Proteins from Oct1-deficient mouse embryonic stem cell extracts captured on wild-type versus point-mutant octamer DNA

Proteins from extracts of mouse embryonic stem cells lacking Oct1 were captured on magnetic beads carrying multimerized octamer DNA elements, the canonical binding site of POU-domain transcription factors such as the pluripotency factor Oct4 (Pou5f1). Beads carrying the same DNA with point mutations that destroy the octamer served as the control for nonspecific binding. Oct1-deficient cells were used so that the ubiquitous Oct4 paralog Oct1 would not compete for the sites and bring its own partners.

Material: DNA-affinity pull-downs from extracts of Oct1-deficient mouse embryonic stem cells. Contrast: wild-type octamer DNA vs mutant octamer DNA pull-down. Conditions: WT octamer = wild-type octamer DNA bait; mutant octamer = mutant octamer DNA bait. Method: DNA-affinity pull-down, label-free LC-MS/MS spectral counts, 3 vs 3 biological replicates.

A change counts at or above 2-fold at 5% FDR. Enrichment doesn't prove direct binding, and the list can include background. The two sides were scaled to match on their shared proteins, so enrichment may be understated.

Of 245 proteins compared, 2 were enriched.

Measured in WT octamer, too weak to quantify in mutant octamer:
- POU domain, class 2, transcription factor 3 (Pou2f3)  3/3 replicates
- Octamer-binding transcription factor 3 (Pou5f1)  3/3 replicates

Both proteins that favour the intact site are octamer-binding POU-domain transcription factors, Oct4 and Pou2f3 (Oct11), and neither was detected on the mutant DNA, which is what sequence-specific capture predicts. Because this is an affinity enrichment, the list reflects binding to the DNA bait rather than how abundant each protein is in the cells.